Protein transport protein SEC13 (SEC13), Saccharomyces cerevisiae

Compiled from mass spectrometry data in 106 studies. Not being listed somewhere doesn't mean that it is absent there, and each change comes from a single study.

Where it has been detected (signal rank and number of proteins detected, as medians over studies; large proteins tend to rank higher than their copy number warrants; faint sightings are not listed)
* meiotic cells: no. 460 of 2600 (1 study)
* cultured cells: no. 500 of 2800 (95 studies, middle half 400 to 630)
* colonies: no. 580 of 2500 (1 study)

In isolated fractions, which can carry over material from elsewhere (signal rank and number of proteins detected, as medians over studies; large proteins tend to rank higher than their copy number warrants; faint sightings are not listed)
* cultured cells, crude membranes: no. 200 of 3500 (1 study)
* cultured cells, 24,000 g pellet: no. 320 of 3400 (1 study)
* cultured cells, 12,000 g pellet: no. 400 of 3600 (1 study)
* cultured cells, 6,000 g pellet: no. 430 of 4000 (1 study)
* cultured cells, soluble fraction: no. 380 of 2700 (3 studies, 350 to 480)
* cultured cells, ribosomes: no. 320 of 1900 (1 study)
* cultured cells, 1,000 g pellet: no. 480 of 3900 (1 study)
* cultured cells, cytosol: no. 390 of 2600 (1 study)
* cultured cells, 78,000 g pellet: no. 450 of 2800 (1 study)
* cultured cells, 3,000 g pellet: no. 560 of 3900 (1 study)
* cultured cells, insoluble fraction: no. 540 of 3000 (2 studies, 420 to 660)
* cultured cells, vacuoles: no. 500 of 2000 (2 studies, 440 to 560)
* cultured cells, mitochondria: no. 710 of 3500 (2 studies, 430 to 980)
* cultured cells, nucleus: no. 700 of 3400 (2 studies, 500 to 910)
* cultured cells, chromatin: no. 850 of 4000 (1 study)

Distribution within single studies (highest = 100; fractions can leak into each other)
* fractions of cultured cells: crude membranes 100, whole 44, ER membranes, Rtn1 immunoisolation 30, carbonate-washed membranes 23

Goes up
* whole-cell homogenate of Saccharomyces cerevisiae (strain SSY122) cells grown in SCD medium; 8 mM DTT (2 h) vs untreated: 1.5× (n=3)

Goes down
* Saccharomyces cerevisiae chemostat cultures at dilution rate 0.2 per hour; nitrogen limitation (C/N 30) vs carbon limitation: 1.6× (n=2)
* Saccharomyces cerevisiae chemostat cultures at dilution rate 0.2 per hour; nitrogen limitation (C/N 50) vs carbon limitation: 2.1× (n=2)
* Saccharomyces cerevisiae chemostat cultures at dilution rate 0.2 per hour; nitrogen limitation (C/N 115) vs carbon limitation: 2× (n=2)

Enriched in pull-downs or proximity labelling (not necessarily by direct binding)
* GFP-Trap pull-downs from baker's yeast cells; Pwp2-GFP pull-down vs GFP alone, both with b2-DHFR clogger induced: 2.7× (n=4)
* anti-EWSR1 immunoprecipitates from Saccharomyces cerevisiae cells; EWS::FLI1-expressing cells vs empty plasmid cells, anti-EWSR1 pull-down: 2.5× (n=3)

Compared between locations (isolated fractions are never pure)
* high-speed sedimentation fractions of cross-linked lysate of Saccharomyces cerevisiae cells expressing Myc-tagged Tpk3; pellet vs supernatant fraction, unstressed: 6.5× lower (n=3)
* Saccharomyces cerevisiae cells expressing Elo3 bait grown in SCD complete medium; Elo3-isolated ER membranes vs whole cell lysate: 4.3× lower (n=3)
* Saccharomyces cerevisiae cells expressing Rtn1 bait grown in SCD complete medium; Rtn1-isolated ER membranes vs whole cell lysate: 3.5× lower (n=3)